# Drosophila melanogaster mu2 (PAX-interacting protein 1) [Q9W061]

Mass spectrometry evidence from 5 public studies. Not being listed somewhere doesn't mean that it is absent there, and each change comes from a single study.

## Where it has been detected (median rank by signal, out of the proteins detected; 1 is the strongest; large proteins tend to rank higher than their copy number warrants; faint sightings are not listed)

testis  no. 3000 of 5700 (1 study)

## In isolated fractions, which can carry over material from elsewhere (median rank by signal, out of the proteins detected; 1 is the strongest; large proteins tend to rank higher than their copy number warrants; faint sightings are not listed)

Kc167 cells, nucleus  no. 580 of 3600 (1 study)

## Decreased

Fl(2)d knockdown vs lacZ control knockdown — Drosophila S2R+ cells — 1.6-fold (n=4)

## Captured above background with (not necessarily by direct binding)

meta-loop anchor L34_A39 DNA vs control DNA pull-down — DNA pull-downs of in vitro assembled chromatin from Drosophila melanogaster embryo extract incubated with adult head nuclear extract — 2.3-fold (n=3)
hangover-FLAG anti-FLAG IP vs untagged control anti-FLAG IP — nuclear extracts of Drosophila S2 cells — 3.1-fold (n=3)
hangover-GFP anti-GFP IP vs untagged control anti-GFP IP — nuclear extracts of Drosophila S2 cells — quantified only in hangover-GFP IP (n=3)